## swm – Zinc finger protein swm in Drosophila melanogaster

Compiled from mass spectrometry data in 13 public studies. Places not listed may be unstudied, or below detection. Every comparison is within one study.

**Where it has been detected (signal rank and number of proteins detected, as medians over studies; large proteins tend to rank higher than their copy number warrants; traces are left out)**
- S2R+ cells — rank 1000 of 4200 (1 study)
- preblastoderm embryo extract — rank 890 of 2500 (1 study)
- prepupa — rank 2100 of 6900 (1 study)
- testis — rank 1900 of 5700 (1 study)
- larva — rank 2000 of 5100 (2 studies, 1700 to 2200)
- head — rank 2100 of 5800 (2 studies, 1900 to 2300)

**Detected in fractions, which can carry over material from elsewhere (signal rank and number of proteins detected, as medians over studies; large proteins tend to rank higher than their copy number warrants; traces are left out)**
- embryo, nucleus — rank 420 of 3600 (1 study)
- L2-4 cells, final pellet — rank 650 of 3300 (1 study)

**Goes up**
- salm knockdown vs wild type — indirect flight muscles of adult Drosophila melanogaster — 1.9x (n=2)

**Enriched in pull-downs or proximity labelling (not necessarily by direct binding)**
- Vasa-GFP pull-down vs GFP alone — anti-GFP pull-downs from ovaries of transgenic Drosophila melanogaster flies — quantified only in Vasa (n=3)
- formaldehyde crosslinked vs non-crosslinked — peptides released from oligo-dT pull-downs of Drosophila S2 cells — quantified only in FA (n=3)

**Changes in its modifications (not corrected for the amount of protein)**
- K139 SUMOylation (diGly remnant on lysine) (Q9VIV2): 6xHis-SUMO-TR pull-down vs wild-type control pull-down — ovaries of adult Drosophila melanogaster, Ni-affinity purified and K-GG enriched — quantified only in His-SUMO (n=3)